== Polar metabolites in human soft tissue sarcoma cell lines (negative-mode HILIC) ==

Soft tissue sarcoma lines from the Cancer Cell Line Encyclopedia were grown untreated in standard media with fetal bovine serum. Polar metabolites were extracted with cold 80% methanol and measured by targeted HILIC mass spectrometry in negative ion mode. Organic acids, sugar phosphates, nucleotides and cofactors make up most of the panel.

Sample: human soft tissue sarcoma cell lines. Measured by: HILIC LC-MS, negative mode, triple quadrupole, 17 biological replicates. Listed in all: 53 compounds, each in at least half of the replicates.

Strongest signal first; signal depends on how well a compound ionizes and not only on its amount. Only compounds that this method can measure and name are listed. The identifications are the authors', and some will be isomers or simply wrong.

Molecule	Detected in
Hexose	17/17
Sorbitol	17/17
Lactic acid	17/17
Malic acid	17/17
Succinic acid or Methylmalonic acid	17/17
Pantothenic acid	17/17
Citric acid	17/17
Glutathione	17/17
Fumaric acid or Maleic acid or 2-Oxoisovaleric acid	17/17
Phosphocreatine	16/17
Xanthine	17/17
Uracil	17/17
Hexose phosphate	17/17
Glycerol 3-phosphate	17/17
Uric acid	16/17
2-Hydroxyglutaric acid	17/17
UDP-galactose or UDP-glucose	17/17
NAD+	17/17
Inositol	16/17
Thymine	16/17
Cystathionine	17/17
Isocitric acid	17/17
2-Oxoglutaric acid	14/17
Ribose 5-phosphate or Ribulose 5-phosphate	17/17
Uridine	17/17
Oxalic acid	17/17
2-Aminoadipic acid	17/17
Glucuronic acid	16/17
Dihydroxyacetone phosphate or Glyceraldehyde 3-phosphate	15/17
Adipic acid	16/17
3-Phosphoglyceric acid	15/17
Hypoxanthine	17/17
AMP	17/17
Aconitic acid	17/17
4-Pyridoxic acid	12/17
Glutathione disulfide	17/17
Adenine	15/17
UMP	16/17
6-Phosphogluconic acid	16/17
Cytidine	16/17
Inosine	17/17
3-Methyladipic acid or Pimelic acid	15/17
Erythrose 4-phosphate	15/17
Phosphoenolpyruvic acid	15/17
Malondialdehyde	14/17
GMP	15/17
Guanosine	13/17
dCMP	16/17
2-Hydroxybutyric acid	11/17
CMP	17/17
Kynurenine	15/17
NADP+	14/17
cAMP	14/17

The profile is dominated by hexose, sorbitol and lactate, then the TCA-cycle acids. Because compounds differ in how well they ionize, the ranking only roughly reflects relative amounts.